# Mycolicibacterium smegmatis MSMEG_6049 (Secreted protein)

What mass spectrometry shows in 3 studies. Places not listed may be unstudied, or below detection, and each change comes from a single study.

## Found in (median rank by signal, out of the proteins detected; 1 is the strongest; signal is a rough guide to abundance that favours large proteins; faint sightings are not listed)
  cultured cells; no. 24 of 3600 (3 studies, 5 to 40)

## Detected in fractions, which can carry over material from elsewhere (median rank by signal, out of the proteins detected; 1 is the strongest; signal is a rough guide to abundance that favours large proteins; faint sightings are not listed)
  cultured cells, ribosomes; no. 22 of 3100 (1 study)

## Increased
  zinc-limited vs zinc-replete medium — Mycolicibacterium smegmatis mc2155 wild-type cultures — quantified only in WT zinc-limited (n=3)
  altRP complement vs ΔaltRP mutant, both zinc-limited — Mycolicibacterium smegmatis mc2155 altRP deletion mutant complemented with altRP in trans cultures vs Mycolicibacterium smegmatis mc2155 altRP operon deletion mutant cultures — 2-fold (n=3)